== Mouse embryonic tail tendon at E14.0 compared with E12.5 ==

Tail tendon bundles were laser-microdissected from C57BL/6 mouse embryos at embryonic days 12.5 and 14.0. Between these stages, ordered bundles of collagen fibrils begin to form in the spaces between tendon cells.

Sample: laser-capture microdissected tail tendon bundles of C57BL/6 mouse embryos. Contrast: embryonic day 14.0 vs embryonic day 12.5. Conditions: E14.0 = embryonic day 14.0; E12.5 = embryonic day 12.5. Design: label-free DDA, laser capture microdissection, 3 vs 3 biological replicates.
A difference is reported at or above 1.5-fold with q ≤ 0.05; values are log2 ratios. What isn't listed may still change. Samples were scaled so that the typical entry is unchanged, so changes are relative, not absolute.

Of 2172 proteins compared, 1 was higher and none lower in “E14.0” than in “E12.5”.

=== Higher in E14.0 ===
{"gene": "Akap12", "protein": "A-kinase anchor protein 12", "log2_fold_change": "+3.3", "consistent_replicates": "3/3"}

A-kinase anchor protein 12 (gravin), a membrane-associated scaffold for protein kinases A and C, is the protein that passes the threshold, at about 10-fold higher than at E12.5. Across the series it rises overall, with a slight dip at E14.0.